## Mboat2 Membrane-bound glycerophospholipid O-acyltransferase 2 in Mus musculus

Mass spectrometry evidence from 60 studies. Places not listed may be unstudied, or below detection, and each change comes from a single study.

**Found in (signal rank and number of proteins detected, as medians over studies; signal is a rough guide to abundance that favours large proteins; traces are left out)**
  forebrain | no. 2700 of 7600 (1 study)
  pancreatic islets | no. 2900 of 8400 (3 studies, 2000 to 3800)
  sperm | no. 1600 of 2700 (1 study)
  dorsal root ganglion | no. 3100 of 8800 (2 studies, 2600 to 3500)
  inhibitory forebrain neurons | no. 2100 of 3800 (1 study)
  glomerulus | no. 2200 of 4000 (1 study)
  ovary | no. 3100 of 6900 (2 studies, 3000 to 3200)
  astrocytes | no. 3000 of 6200 (1 study)
  spinal cord stem cell cultures | no. 2800 of 4900 (1 study)
  testis | no. 3800 of 8900 (2 studies, 2800 to 4700)
  cerebellum | no. 3400 of 6900 (3 studies, 2900 to 3800)
  cortical neurons | no. 3500 of 6900 (3 studies, 3100 to 5000)
  retina | no. 3800 of 7700 (1 study)
  hippocampus | no. 3600 of 6800 (3 studies, 3300 to 3800)
  sciatic nerve | no. 3600 of 7000 (3 studies, 2700 to 4400)
  brain endothelial cells | no. 3700 of 7200 (1 study)
  cortex | no. 3700 of 6700 (1 study)
  midbrain | no. 3200 of 5100 (1 study)
  cerebral cortex | no. 4000 of 7800 (2 studies, 2800 to 5200)
  stomach | no. 4100 of 7700 (2 studies, 3600 to 4500)
  hypothalamus | no. 3900 of 7100 (3 studies, 2900 to 4000)
  MIN6 cells | no. 4300 of 8300 (1 study)
  thalamus | no. 4600 of 8800 (1 study)
  hippocampal neurons | no. 4400 of 7300 (2 studies, 4300 to 4400)
  primary neurons | no. 4900 of 9200 (1 study)
  striatum | no. 4600 of 7800 (3 studies, 3400 to 5200)
  cardiac outflow tract | no. 4100 of 6200 (1 study)
  brain | no. 4500 of 7400 (9 studies, middle half 4200 to 4900)
  posterior presomitic mesoderm | no. 4700 of 7400 (1 study)
  anterior presomitic mesoderm | no. 4900 of 7500 (1 study)
  podocytes | no. 5100 of 7400 (1 study)
  kidney | no. 7200 of 11000 (1 study)

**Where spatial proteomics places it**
  endoplasmic reticulum | cortical neurons

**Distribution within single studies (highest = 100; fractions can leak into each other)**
  brain 100, kidney 36, liver 27
  dorsal root ganglion 100, dorsal spinal cord 83, paw skin 33, sciatic nerve 19

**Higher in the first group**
  membrane fraction of bone marrow cells from INR leukemic mice co-cultured with bone marrow endothelial cells | Compound 27 Elovl1 inhibitor (7 days) vs vehicle | 1.7x (n=3)
  back skin of adult mice | cligosiban vs vehicle gel, both with imiquimod | 1.6x (n=6)
  sorted male germ cells from mouse testis | early diplotene vs late pachytene spermatocytes | 5.5x (n=3)
  murine T cells | hypoxia vs normoxia, wild type | 3.8x (n=4)
  testis of six-week-old male C57 mice | NHWD870 (4 mg/kg, 3 weeks) vs untreated | 1.4x (n=3)

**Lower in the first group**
  in vitro activated cytotoxic T lymphocytes from mouse, maintained in IL-2 | Usp30 knockout vs wild type, IL-2 maintained | 2.2x (n=4)
  in vitro activated cytotoxic T lymphocytes from mouse, maintained in IL-2 | Usp30 knockout vs wild type, both restimulated with anti-CD3 for 4.5 h | 2.3x (n=4)
  in vitro activated cytotoxic T lymphocytes from mouse, maintained in IL-2 | Usp30 knockout vs wild type, both restimulated with anti-CD3 for 4.5 h plus cycloheximide | 2.1x (n=4)
  oocyte-like cells (mini-oocytes) induced in culture from mouse embryonic stem cells vs fully grown oocytes collected from ovaries of mice | 4F mini-oocytes (day 21) vs in vivo fully grown oocytes | 2.2x (n=3)
  oocyte-like cells (mini-oocytes) induced in culture from mouse embryonic stem cells vs fully grown oocytes collected from ovaries of mice | 8F mini-oocytes (day 21) vs in vivo fully grown oocytes | 2.8x (n=3)
  pancreatic islets of female mice | beta-cell Vps41 knockout vs floxed control | 1.7x (n=3)

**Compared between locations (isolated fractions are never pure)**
  Mus musculus | kidney vs brain | 2.8x lower (n=2)
  Mus musculus | liver vs brain | 3.8x lower (n=2)